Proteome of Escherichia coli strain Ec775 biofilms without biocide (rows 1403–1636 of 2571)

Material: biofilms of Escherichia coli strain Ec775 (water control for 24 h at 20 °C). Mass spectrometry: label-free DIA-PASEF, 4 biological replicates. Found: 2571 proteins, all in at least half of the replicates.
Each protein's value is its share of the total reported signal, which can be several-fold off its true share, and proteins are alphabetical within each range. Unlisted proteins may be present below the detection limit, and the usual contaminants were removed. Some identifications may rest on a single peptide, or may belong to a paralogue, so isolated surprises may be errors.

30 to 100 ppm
* aaeR
* aas
* allE
* amiA
* ampH
* anmK
* argB
* arnD
* arnT
* artJ
* baeR
* btuF
* cadC
* cca
* cdsA
* clsA
* cmoB
* cmoM
* copA
* cpdA
* cpxA
* cra
* creA
* cyaY
* cydD
* dam
* dauA
* dcm
* ddpX
* degS
* dgcJ
* dnaB
* dppB
* dppF
* dsdA
* dusA
* efeB
* entA
* entF
* epmA
* epmB
* eptA
* eutL
* exbB
* exbD
* fdhE
* fepA
* fepB
* fetA
* fhuC
* flgH
* flgL
* folM
* frmR
* frsA
* fsaA
* galR
* gcvA
* ggaR
* glaR
* glnE
* glpT
* glrR
* glsA1
* glsA2
* hcp
* hda
* hha
* hisG
* hisH
* hisP
* holC
* hpt
* hslJ
* hxpA
* hybA
* hycB
* hycF
* hycG
* iadA
* kdsC
* lacI
* lapB
* ldcC
* leuB
* leuC
* lnt
* lpxP
* lsrR
* mak
* mdoH
* mdtK
* melB
* menC
* metC
* metJ
* mgsA
* mioC
* mlrA
* moaC
* moaE
* mpaA
* mprA
* mscK
* mug
* mukF
* murQ
* mutL
* mutS
* mutT
* nfi
* nhaR
* nnr
* nrdF
* nudF
* nudK
* nuoL
* otsB
* pabC
* pcm
* pdeK
* pdeN
* pdhR
* pdxK
* pgpC
* pncB
* pncC
* pqiC
* prmC
* pspC
* pspF
* ptrB
* puuR
* qorB
* radA
* rarA
* ravA
* rbn
* rcsC
* recD
* rlmF
* rlmM
* rluE
* rnk
* rpiR
* rpoN
* rpoS
* rpsQ
* rsxG
* sbcB
* scpB
* smrB
* srlR
* sstT
* tdcE
* tnaB
* tolA
* trmH
* trmL
* truA
* trxC
* tsr
* ttcA
* tus
* tyrA
* ubiB
* ubiC
* ubiG
* ubiH
* ubiK
* ugpQ
* uidR
* uppP
* uvrB
* uvrC
* uvrD
* uxaA
* uxaB
* waaA
* waaB
* waaP
* wecF
* yafC
* yajD
* yajI
* ybbA
* ybbJ
* ybfF
* ybjD
* ybjS
* ycbZ
* yccT
* ycgL
* yciU
* ycjG
* yddH
* ydeJ
* ydgD
* ydhJ
* ydiY
* ydjF
* yeaO
* yedD
* yedI
* yeeY
* yehD
* yeiE
* yeiG
* yejG
* yffB
* yfgD
* ygeX
* yggS
* ygiS
* yhdP
* yhhA
* yhiI
* yiaG
* yibI
* yicN
* yigL
* yiiQ
* yjcE
* yjfP
* yjgM
* yjhU
* yjjV
* ylaC
* ynfG
* ynjA
* yqgE
* yqgF
* yqjH
* yqjI